Title: (thale cress) hypothetical protein (At4g31830), Arabidopsis thaliana [AT4G31830]

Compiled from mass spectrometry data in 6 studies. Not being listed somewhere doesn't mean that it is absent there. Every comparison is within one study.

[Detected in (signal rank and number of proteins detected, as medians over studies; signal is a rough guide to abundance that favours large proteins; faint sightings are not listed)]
- dry seed [no. 77 of 2800 (1 study)]
- seed [no. 110 of 4400 (2 studies, 71 to 140)]

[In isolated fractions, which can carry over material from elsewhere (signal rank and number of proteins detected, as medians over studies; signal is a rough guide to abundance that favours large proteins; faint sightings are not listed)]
- seed, polysomes [no. 940 of 5300 (1 study)]

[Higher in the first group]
- seeds of Arabidopsis thaliana accession Cvi-0 vs seeds of Arabidopsis thaliana accession Col-0; Cvi-0 vs Col-0, imbibed seeds, polysomal fraction: 6.9× (n=3)
- Arabidopsis thaliana plants; carbon starvation vs control with carbon, in atg5 knockout: quantified only in atg5 carbon starvation (n=4)

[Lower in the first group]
- dry seeds of Arabidopsis thaliana; YFP-AFP2 overexpression vs dwa1 dwa2 double mutant, both in dwa1 dwa2 background: 2× (n=3)
- whole seedlings of Arabidopsis thaliana Col-0 grown 3 days in the dark; 24 h white light vs 0 h (etiolated): 2.3× (n=3)
- whole seedlings of Arabidopsis thaliana Col-0 grown 3 days in the dark; 72 h white light vs 0 h (etiolated): 4.3× (n=3)
- whole seedlings of Arabidopsis thaliana Col-0 grown 3 days in the dark; 96 h white light vs 0 h (etiolated): 6.5× (n=3)